# At1g29090 Uncharacterized protein, Arabidopsis thaliana

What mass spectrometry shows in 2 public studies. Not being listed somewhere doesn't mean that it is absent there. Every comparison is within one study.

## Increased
seeds of Arabidopsis thaliana accession Col-0 | imbibed (48 h) vs after-ripened seeds, monosomal fraction | quantified only in Col IM mono (n=3)

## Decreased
whole seedlings of Arabidopsis thaliana Col-0 grown 3 days in the dark | 24 h white light vs 0 h (etiolated) | 2.1-fold (n=3)
whole seedlings of Arabidopsis thaliana Col-0 grown 3 days in the dark | 48 h white light vs 0 h (etiolated) | 3.2-fold (n=3)
whole seedlings of Arabidopsis thaliana Col-0 grown 3 days in the dark | 72 h white light vs 0 h (etiolated) | 3.2-fold (n=3)
whole seedlings of Arabidopsis thaliana Col-0 grown 3 days in the dark | 96 h white light vs 0 h (etiolated) | 6.1-fold (n=3)